Mybpc3 (Myosin-binding protein C, cardiac-type), Mus musculus

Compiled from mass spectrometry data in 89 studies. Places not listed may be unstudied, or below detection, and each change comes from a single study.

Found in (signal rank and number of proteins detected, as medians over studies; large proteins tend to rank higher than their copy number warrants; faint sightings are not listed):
- left ventricle | #17 of 4600 (7 studies, 9 to 210)
- heart left ventricle | #19 of 2200 (7 studies, 6 to 51)
- right ventricle | #30 of 4800 (4 studies, 12 to 54)
- heart infarct border zone | #24 of 2900 (1 study)
- left atrium | #33 of 5300 (2 studies, 13 to 53)
- right atrium | #36 of 5500 (2 studies, 16 to 56)
- heart | #40 of 3300 (40 studies, middle half 13 to 87)
- embryonic heart ventricle | #17 of 500 (1 study)
- cardiomyocytes | #30 of 1600 (4 studies, 7 to 110)
- aortic root | #120 of 2400 (1 study)
- cardiac outflow tract | #190 of 6200 (1 study)
- thoracic aorta | #500 of 7900 (1 study)
- rectus femoris muscle | #320 of 2700 (1 study)
- lung | #1900 of 6500 (8 studies, middle half 1200 to 2600)
- spleen | #2300 of 8600 (3 studies, 480 to 4800)
- head | #2300 of 5800 (1 study)
- kidney glomerulus | #6000 of 8800 (1 study)

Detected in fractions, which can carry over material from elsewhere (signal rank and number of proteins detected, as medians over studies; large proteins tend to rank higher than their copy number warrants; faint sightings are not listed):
- heart left ventricle, soluble fraction | #4 of 3800 (1 study)
- heart, decellularized extracellular matrix | #6 of 2600 (1 study)
- Melan-A cells, extracellular vesicles | #84 of 830 (1 study)
- heart, integral membranes | #130 of 1100 (1 study)
- heart, mitochondria | #180 of 1300 (8 studies, middle half 140 to 220)
- heart, membranes | #310 of 3800 (2 studies, 11 to 610)
- skeletal muscle, cytosol | #280 of 1500 (1 study)
- lung, nuclear extract | #1900 of 7400 (1 study)

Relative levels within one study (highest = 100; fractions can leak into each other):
- left ventricle 100, right ventricle 92, right atrium 42, left atrium 41
- heart 100, skeletal muscle 25, spleen 18, telencephalon 18, down to liver 16
- heart 100, lung 1

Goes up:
- 5 days after Trypanosoma brucei brucei infection vs before infection, in haptoglobin-knockout mice, in blood plasma of haptoglobin-knockout mice: 2.8x (n=4)

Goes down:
- Ssbp1 knockout vs control, in ultrapure mitochondria isolated from hearts of 17-week-old mice: 3.9x (n=5)
- heterozygous Chchd10 mutant knock-in vs wild type, in heart tissue of mice: 1.5x (n=4)
- cardiac-specific Cox10 knockout vs wild type, in heart of young mice: 1.4x (n=5)
- Tfam knockout vs control, in Percoll-purified mitochondria from hearts of mice: 8.3x (n=2)
- Pkp2 conditional knockout vs control, in right ventricle of mice: 1.4x (n=5)

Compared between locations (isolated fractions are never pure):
- heart vs skeletal muscle, in Mus musculus: 3.9x higher (n=4)
- left atrium vs left ventricle, in heart tissue of mice: 2.4x lower (n=3)
- lung vs liver, ZT10, in Mus musculus nuclear extract: quantified only in Lung ZT10 (n=3)
- right atrium vs right ventricle, in heart tissue of mice: 2.2x lower (n=3)